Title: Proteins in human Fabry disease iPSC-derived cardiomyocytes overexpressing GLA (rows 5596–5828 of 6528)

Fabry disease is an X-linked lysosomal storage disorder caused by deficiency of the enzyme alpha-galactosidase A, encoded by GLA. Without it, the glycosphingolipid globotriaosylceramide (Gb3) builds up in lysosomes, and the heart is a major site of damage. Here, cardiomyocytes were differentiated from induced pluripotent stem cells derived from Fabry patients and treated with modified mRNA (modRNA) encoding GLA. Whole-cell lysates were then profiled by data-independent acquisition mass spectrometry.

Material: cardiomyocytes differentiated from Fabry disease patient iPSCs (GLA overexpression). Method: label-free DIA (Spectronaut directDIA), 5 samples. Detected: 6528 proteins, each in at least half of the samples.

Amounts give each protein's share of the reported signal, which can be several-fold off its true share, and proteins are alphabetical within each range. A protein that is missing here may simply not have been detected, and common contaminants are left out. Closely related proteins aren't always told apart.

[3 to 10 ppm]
* A0A1W2PRB8, readthrough, Cofactor required for Sp1 transcriptional activation subunit 6
* ABHD17B
* ACTR5
* ADAMTS1
* ADCY9
* ADD2
* AGAP1
* ALPK2
* AMACR
* AMPD3
* ANAPC10
* ANKH
* ANKMY2
* ANKRD50
* AP4E1
* APTX
* ARAF
* ARMH3
* ARNT
* ATG13
* ATL1
* BACH1
* BANP
* BECN1
* BLOC1S4
* BMPER
* BORCS6
* C17orf75
* C1orf43
* C1QTNF3
* C2CD2L
* CA13
* CADPS
* CALCOCO2
* CAMSAP3
* CASP8
* CASQ1
* CCDC102A
* CCDC186
* CCDC91
* CCDC9B
* CCPG1
* CEND1
* CIC
* CKS2
* CLP1
* COL11A1
* COX18
* CPS1
* CRYBG3
* CSNK1G1
* CTDNEP1
* CXXC1
* CYB5R4
* DDX20
* DHODH
* DLC1
* DMAC2
* DNAJB14
* DNAJC5
* DTX3
* ECHDC3
* EFNB3
* EFR3A
* ELOVL1
* EP400
* ERCC1
* ERCC3
* ERO1B
* EVL
* FARP2
* FBH1
* FBXW11
* FBXW8
* FER
* FST
* FUT8
* GALK2
* GARRE1
* GATA4
* GATAD2A
* GDF6
* GGT7
* GLE1
* GNG5
* GOLGA1
* GOLM1
* GRAMD1A
* HACL1
* HDAC3
* HERC2
* HHIP
* HLCS
* HMGN1
* HS6ST2
* HTD2
* ICA1
* IFRD2
* IFT140
* INTS10
* IP6K1
* KAT7
* KATNBL1
* KDM5A
* KIF1C
* KIF23
* KLHL11
* KNTC1
* LIMD2
* LIN9
* LIPG
* LIX1L
* LRCH2
* LTBP4
* LTV1
* LYSMD3
* MADD
* MALSU1
* MALT1
* MAN1A1
* MEF2D
* METTL2B/METTL2A
* MEX3B
* MLLT3
* MMGT1
* MMP11
* MON1B
* MPHOSPH8
* MRPL35
* MRPL51
* MRS2
* MYO5A
* NANP
* NDC1
* NDC80
* NDE1
* NDRG1
* NEDD1
* NEDD4L
* NIPBL
* NKIRAS2
* NSMAF
* NSUN5
* NT5DC3
* NTHL1
* NUP42
* ORC3
* ORC4
* P2RX4
* PAK1IP1
* PCIF1
* PDE4DIP
* PEX3
* PHF3
* PHIP
* PIGQ
* PIK3CB
* PIR
* PLAT
* PLCB4
* PLEKHF2
* PLEKHG2
* PLS1
* PLXDC2
* PLXNA2
* PLXND1
* PNPLA2
* POLA1
* POLR1D
* PPHLN1
* PRC1
* PRMT3
* PRMT6
* PTER
* RB1
* RBM34
* RGL2
* RHOBTB3
* RIOX1
* RLIG1
* RRM2
* SCAF1
* SCN5A
* SDHAF2
* SELENOO
* SERPINI1
* SETDB1
* SLC44A1
* SLC4A7
* SMARCA2
* SPG11
* SPG21
* SPHKAP
* SSH3
* STK11
* STK4
* TBK1
* TBPL1
* TBX20
* TCEA3
* TDRD3
* TEFM
* TESC
* TGS1
* THAP11
* THNSL1
* THOC7
* TLE5
* TMEM164
* TMEM168
* TMEM59
* TOP3B
* TOR4A
* TSC22D2
* TTC17
* UCKL1
* UHRF1
* UNC13B
* URGCP
* UTP18
* UTP3
* WDR70
* WDR81
* WDR89
* YAF2
* ZDHHC17
* ZFTRAF1
* ZNF24
* ZNF598
* ZNF629
* ZNFX1
* ZSCAN18
* ZYG11B